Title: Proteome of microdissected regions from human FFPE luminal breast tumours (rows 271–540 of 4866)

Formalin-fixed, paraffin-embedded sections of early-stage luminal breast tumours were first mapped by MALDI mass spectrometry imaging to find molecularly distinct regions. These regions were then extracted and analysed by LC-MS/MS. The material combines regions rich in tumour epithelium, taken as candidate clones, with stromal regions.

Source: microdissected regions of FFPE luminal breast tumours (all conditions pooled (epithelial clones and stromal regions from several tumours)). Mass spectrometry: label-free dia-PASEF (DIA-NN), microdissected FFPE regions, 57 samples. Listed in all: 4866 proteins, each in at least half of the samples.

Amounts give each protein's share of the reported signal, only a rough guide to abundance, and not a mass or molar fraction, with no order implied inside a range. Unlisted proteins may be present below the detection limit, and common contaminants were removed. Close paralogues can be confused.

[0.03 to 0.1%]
Medium-chain specific acyl-CoA dehydrogenase, mitochondrial (ACADM); Aconitate hydratase, mitochondrial (ACO2); Acyl-coenzyme A thioesterase 6 (ACOT6); Actin-related protein 3 (ACTR3); Adipocyte enhancer-binding protein 1 (AEBP1); Adenosylhomocysteinase (AHCY); Adenylate kinase 2, mitochondrial (AK2); Protein AMBP (AMBP); Acidic leucine-rich nuclear phosphoprotein 32 family member A (ANP32A); Annexin A1 (ANXA1); Annexin A11 (ANXA11); Annexin A4 (ANXA4); Annexin A7 (ANXA7).
Serum amyloid P-component (APCS); Adipocyte plasma membrane-associated protein (APMAP); Apolipoprotein A-IV (APOA4); Rho GTPase-activating protein 1 (ARHGAP1); Rho GDP-dissociation inhibitor 2 (ARHGDIB); Actin-related protein 2/3 complex subunit 1B (ARPC1B); Actin-related protein 2/3 complex subunit 5 (ARPC5); Sodium/potassium-transporting ATPase subunit alpha-1 (ATP1A1); ATP synthase F(0) complex subunit e, mitochondrial (ATP5ME); ATP synthase peripheral stalk subunit d, mitochondrial (ATP5PD); ATP synthase peripheral stalk subunit OSCP, mitochondrial (ATP5PO); V-type proton ATPase subunit E 1 (ATP6V1E1); Bcl-2-like protein 2 (BCL2L2).
Flavin reductase (NADPH) (BLVRB); Complement C4-B (C4B); Calreticulin (CALR); Calumenin (CALU); Adenylyl cyclase-associated protein 1 (CAP1); Calpain-1 catalytic subunit (CAPN1); Carbonyl reductase [NADPH] 1 (CBR1); Coiled-coil domain-containing protein 124 (CCDC124); T-complex protein 1 subunit gamma (CCT3); T-complex protein 1 subunit zeta (CCT6A); Protein CDV3 homolog (CDV3); Creatine kinase B-type (CKB); Clathrin light chain A (CLTA).
Clusterin (CLU); Calponin-2 (CNN2); Collagen alpha-1(III) chain (COL3A1); Cytochrome c oxidase subunit 5A, mitochondrial (COX5A); Cytochrome c oxidase subunit 5B, mitochondrial (COX5B); Mast cell carboxypeptidase A (CPA3); Crk-like protein (CRKL); Citrate synthase, mitochondrial (CS); Cathepsin Z (CTSZ); Cytochrome b5 (CYB5A); Acyl-CoA-binding protein (DBI); Drebrin-like protein (DBNL); ATP-dependent RNA helicase DDX1 (DDX1).
Probable ATP-dependent RNA helicase DDX5 (DDX5); 2,4-dienoyl-CoA reductase [(3E)-enoyl-CoA-producing], mitochondrial (DECR1); ATP-dependent RNA helicase DHX30 (DHX30); Dihydrolipoyl dehydrogenase, mitochondrial (DLD); Aspartyl aminopeptidase (DNPEP); Destrin (DSTN); Cytoplasmic dynein 1 heavy chain 1 (DYNC1H1); Enoyl-CoA delta isomerase 1, mitochondrial (ECI1); Elongation factor 1-alpha 1 (EEF1A1); Elongation factor 1-beta (EEF1B2); Elongation factor 1-delta (EEF1D); Eukaryotic initiation factor 4A-III (EIF4A3); Eukaryotic translation initiation factor 4H (EIF4H).
Eukaryotic translation initiation factor 6 (EIF6); ELAV-like protein 1 (ELAVL1); EMILIN-1 (EMILIN1); Endoplasmic reticulum resident protein 29 (ERP29); Endoplasmic reticulum resident protein 44 (ERP44); Electron transfer flavoprotein subunit beta (ETFB); Fatty acid-binding protein 5 (FABP5); Ubiquitin-like FUBI-ribosomal protein eS30 fusion protein (FAU); rRNA 2'-O-methyltransferase fibrillarin (FBL); Fibulin-1 (FBLN1); Fibrinogen alpha chain (FGA); Fibrinogen gamma chain (FGG); Fumarate hydratase, mitochondrial (FH).
Peptidyl-prolyl cis-trans isomerase FKBP2 (FKBP2); Peptidyl-prolyl cis-trans isomerase FKBP3 (FKBP3); Peptidyl-prolyl cis-trans isomerase FKBP4 (FKBP4); Fascin (FSCN1); RNA-binding protein FUS (FUS); Ras GTPase-activating protein-binding protein 1 (G3BP1); Rab GDP dissociation inhibitor alpha (GDI1); ATPase GET3 (GET3); GDP-L-fucose synthase (GFUS); GTPase IMAP family member 4 (GIMAP4); Glyoxalase domain-containing protein 4 (GLOD4); Eukaryotic peptide chain release factor GTP-binding subunit ERF3A (GSPT1); Glutathione S-transferase kappa 1 (GSTK1).
Glutathione S-transferase Mu 1 (GSTM1); Glutathione S-transferase P (GSTP1); Histone H1.0 (H1-0); Histone H1.10 (H1-10); Histone H2A type 2-B (H2AC21); Trifunctional enzyme subunit beta, mitochondrial (HADHB); Hematopoietic lineage cell-specific protein (HCLS1); Hepatoma-derived growth factor (HDGF); Adenosine 5'-monophosphoramidase HINT1 (HINT1); High mobility group protein B1 (HMGB1); Heterogeneous nuclear ribonucleoprotein A/B (HNRNPAB); Heterogeneous nuclear ribonucleoprotein D-like (HNRNPDL); Heterochromatin protein 1-binding protein 3 (HP1BP3).
Hemopexin (HPX); 3-hydroxyacyl-CoA dehydrogenase type-2 (HSD17B10); Basement membrane-specific heparan sulfate proteoglycan core protein (HSPG2); Isocitrate dehydrogenase [NADP] cytoplasmic (IDH1); Immunoglobulin heavy constant gamma 2 (IGHG2); Immunoglobulin kappa variable 2-28 (IGKV2-28/IGKV2D-29/IGKV2-40/…); Immunoglobulin kappa variable 3-20 (IGKV3-20); Interleukin enhancer-binding factor 2 (ILF2); Interleukin enhancer-binding factor 3 (ILF3); Ras GTPase-activating-like protein IQGAP1 (IQGAP1); Integrin beta-6 (ITGB6); Inter-alpha-trypsin inhibitor heavy chain H1 (ITIH1); Jupiter microtubule associated homolog 2 (JPT2).
BTB/POZ domain-containing protein KCTD12 (KCTD12); Far upstream element-binding protein 2 (KHSRP); Importin subunit beta-1 (KPNB1); Laminin subunit beta-2 (LAMB2); Laminin subunit gamma-1 (LAMC1); Lysosome-associated membrane glycoprotein 1 (LAMP1); La-related protein 1 (LARP1); L-lactate dehydrogenase B chain (LDHB); Galectin-3 (LGALS3); Galectin-3-binding protein (LGALS3BP); Protein ERGIC-53 (LMAN1); Vesicular integral-membrane protein VIP36 (LMAN2); Lamin-B1 (LMNB1).
Lamin-B2 (LMNB2); Leucine-rich repeat-containing protein 47 (LRRC47); Acyl-protein thioesterase 1 (LYPLA1); Microtubule-associated protein 4 (MAP4); Mitogen-activated protein kinase 1 (MAPK1); Methionine adenosyltransferase 2 subunit beta (MAT2B); Matrin-3 (MATR3); Protein LYRIC (MTDH); Myotrophin (MTPN); N-acetyl-D-glucosamine kinase (NAGK); NADH dehydrogenase [ubiquinone] flavoprotein 2, mitochondrial (NDUFV2); Nidogen-1 (NID1); Nucleophosmin (NPM1).
Nuclear mitotic apparatus protein 1 (NUMA1); Nuclear transport factor 2 (NUTF2); Proliferation-associated protein 2G4 (PA2G4); Polyadenylate-binding protein 1 (PABPC1); Polyadenylate-binding protein 4 (PABPC4); Palladin (PALLD); Poly [ADP-ribose] polymerase 1 (PARP1); Protein PAXX (PAXX); Pterin-4-alpha-carbinolamine dehydratase (PCBD1); Poly(rC)-binding protein 2 (PCBP2); Phosphoenolpyruvate carboxykinase [GTP], mitochondrial (PCK2); Protein-L-isoaspartate(D-aspartate) O-methyltransferase (PCMT1); 28 kDa heat- and acid-stable phosphoprotein (PDAP1).
Programmed cell death protein 4 (PDCD4); Programmed cell death 6-interacting protein (PDCD6IP); Protein disulfide-isomerase A4 (PDIA4); PDZ and LIM domain protein 1 (PDLIM1); ATP-dependent 6-phosphofructokinase, liver type (PFKL); Phosphoglycerate mutase 1 (PGAM1); 6-phosphogluconate dehydrogenase, decarboxylating (PGD); Membrane-associated progesterone receptor component 1 (PGRMC1); Membrane-associated progesterone receptor component 2 (PGRMC2); Prohibitin 1 (PHB1); Prohibitin-2 (PHB2); Perilipin-3 (PLIN3); Serine/threonine-protein phosphatase 2A 65 kDa regulatory subunit A alpha isoform (PPP2R1A).
Palmitoyl-protein thioesterase 1 (PPT1); Thioredoxin-dependent peroxide reductase, mitochondrial (PRDX3); Prolargin (PRELP); Glucosidase 2 subunit beta (PRKCSH); Proteasome subunit alpha type-1 (PSMA1); Proteasome subunit alpha type-4 (PSMA4); Proteasome subunit beta type-2 (PSMB2); 26S proteasome non-ATPase regulatory subunit 5 (PSMD5); Polypyrimidine tract-binding protein 1 (PTBP1); Parathymosin (PTMS); Glycogen phosphorylase, brain form (PYGB); Ras-related protein Rab-1A (RAB1A); Ras-related protein Rab-7a (RAB7A).
Small ribosomal subunit protein RACK1 (RACK1); RNA-binding protein 14 (RBM14); RNA-binding protein 3 (RBM3); Regulator of chromosome condensation (RCC1); Receptor expression-enhancing protein 5 (REEP5); Transforming protein RhoA (RHOA); Large ribosomal subunit protein eL14 (RPL14); Large ribosomal subunit protein eL19 (RPL19); Large ribosomal subunit protein uL14 (RPL23); Large ribosomal subunit protein uL24 (RPL26); Large ribosomal subunit protein eL29 (RPL29); Large ribosomal subunit protein eL34 (RPL34); Large ribosomal subunit protein uL29 (RPL35).
Large ribosomal subunit protein eL36 (RPL36); Large ribosomal subunit protein eL38 (RPL38); Large ribosomal subunit protein uL18 (RPL5); Dolichyl-diphosphooligosaccharide--protein glycosyltransferase subunit 1 (RPN1); Small ribosomal subunit protein eS12 (RPS12); Small ribosomal subunit protein eS21 (RPS21); Small ribosomal subunit protein uS12 (RPS23); Small ribosomal subunit protein uS7 (RPS5); Small ribosomal subunit protein eS7 (RPS7); Ribosome-binding protein 1 (RRBP1); RNA-splicing ligase RtcB homolog (RTCB); SAP domain-containing ribonucleoprotein (SARNP); Alpha-1-antichymotrypsin (SERPINA3).
Leukocyte elastase inhibitor (SERPINB1); Serpin B6 (SERPINB6); Pigment epithelium-derived factor (SERPINF1); Splicing factor, proline- and glutamine-rich (SFPQ); SH3 domain-binding glutamic acid-rich-like protein 3 (SH3BGRL3); Sarcolemmal membrane-associated protein (SLMAP); Small nuclear ribonucleoprotein Sm D3 (SNRPD3); Superoxide dismutase [Mn], mitochondrial (SOD2); Sorbitol dehydrogenase (SORD); Sepiapterin reductase (SPR); Spectrin alpha chain, non-erythrocytic 1 (SPTAN1); Spectrin beta chain, non-erythrocytic 1 (SPTBN1); Sorcin (SRI).
Serine/arginine repetitive matrix protein 2 (SRRM2); Serine/arginine-rich splicing factor 6 (SRSF6); Serine/arginine-rich splicing factor 7 (SRSF7); Serine/arginine-rich splicing factor 9 (SRSF9); Hsc70-interacting protein (ST13); START domain-containing protein 10 (STARD10); Stress-induced-phosphoprotein 1 (STIP1); Stathmin (STMN1); Heterogeneous nuclear ribonucleoprotein Q (SYNCRIP); T-complex protein 1 subunit alpha (TCP1); Talin-1 (TLN1); Transmembrane emp24 domain-containing protein 10 (TMED10); Voltage-gated monoatomic cation channel TMEM109 (TMEM109).
Thymosin beta-10 (TMSB10); Thymosin beta-4 (TMSB4X); Tenascin (TNC); Tenascin-X (TNXB); Tripeptidyl-peptidase 1 (TPP1); Trafficking protein particle complex subunit 12 (TRAPPC12); Transcription intermediary factor 1-beta (TRIM28); Thioredoxin (TXN); Thioredoxin domain-containing protein 5 (TXNDC5); Splicing factor U2AF 35 kDa subunit (U2AF1); Ubiquitin-conjugating enzyme E2 N (UBE2N); Ubiquitin-fold modifier-conjugating enzyme 1 (UFC1); UDP-glucose 6-dehydrogenase (UGDH).
Cytochrome b-c1 complex subunit 2, mitochondrial (UQCRC2); Cytochrome b-c1 complex subunit Rieske, mitochondrial (UQCRFS1); Ubiquitin carboxyl-terminal hydrolase 5 (USP5); Vinculin (VCL); Non-selective voltage-gated ion channel VDAC2 (VDAC2); X-ray repair cross-complementing protein 5 (XRCC5); Y-box-binding protein 1 (YBX1); 14-3-3 protein beta/alpha (YWHAB); 14-3-3 protein eta (YWHAH); 14-3-3 protein theta (YWHAQ).

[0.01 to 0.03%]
T-complex protein 1 subunit epsilon (CCT5); Coatomer subunit gamma-1 (COPG1); Plasma membrane ascorbate-dependent reductase CYBRD1 (CYBRD1); RNA-binding protein FXR1 (FXR1); Glutathione S-transferase omega-1 (GSTO1); Major vault protein (MVP); Nucleosome assembly protein 1-like 1 (NAP1L1); Protein NipSnap homolog 2 (NIPSNAP2); Nucleoside diphosphate kinase B (NME2); Large ribosomal subunit protein uL22 (RPL17); Protein transport protein Sec31A (SEC31A); Thioredoxin domain-containing protein 17 (TXNDC17); SUMO-conjugating enzyme UBC9 (UBE2I).